## Arabidopsis thaliana FUC1 (Alpha-L-fucosidase 1)

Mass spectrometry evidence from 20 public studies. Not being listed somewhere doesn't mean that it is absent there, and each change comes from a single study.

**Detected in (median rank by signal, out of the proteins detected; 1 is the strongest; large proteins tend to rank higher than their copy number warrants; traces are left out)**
  shoot — #1600 of 4400 (3 studies, 1600 to 2700)
  seed — #2200 of 7800 (1 study)
  cultured cells — #1600 of 3500 (1 study)
  leaf — #2000 of 4300 (1 study)
  leaf epidermis — #2300 of 3700 (1 study)
  whole plant — #2900 of 4900 (3 studies, 1300 to 3300)
  seedling — #3300 of 6100 (5 studies, 3000 to 3500)

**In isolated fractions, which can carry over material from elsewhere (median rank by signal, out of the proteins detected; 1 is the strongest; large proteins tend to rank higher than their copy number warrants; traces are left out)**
  leaf apoplast, apoplastic fluid — #260 of 1400 (2 studies, 200 to 310)
  leaf apoplast, apoplastic fluid (Arabidopsis thaliana with Albugo laibachii) — #340 of 2000 (1 study)
  leaf apoplast, apoplastic fluid (Arabidopsis thaliana with Albugo candida) — #360 of 2000 (1 study)
  leaf, apoplastic fluid — #320 of 1300 (1 study)
  seed, polysomes — #1500 of 5300 (1 study)

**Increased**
  Cvi-0 vs Col-0, imbibed seeds, polysomal fraction [seeds of Arabidopsis thaliana accession Cvi-0 vs seeds of Arabidopsis thaliana accession Col-0]: 2.3-fold (n=3)
  carbon starvation vs control with carbon [Arabidopsis thaliana Col-0 plants]: 3.3-fold (n=4)
  carbon starvation vs control with carbon, in atg5 knockout [Arabidopsis thaliana plants]: 1.6-fold (n=4)
  nitrogen starvation vs control with nitrogen, in atg5 knockout [Arabidopsis thaliana plants]: 1.8-fold (n=4)

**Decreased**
  pNHP2 line vs wild type [leaves of 28-day-old Arabidopsis thaliana plants]: 1.9-fold (n=3)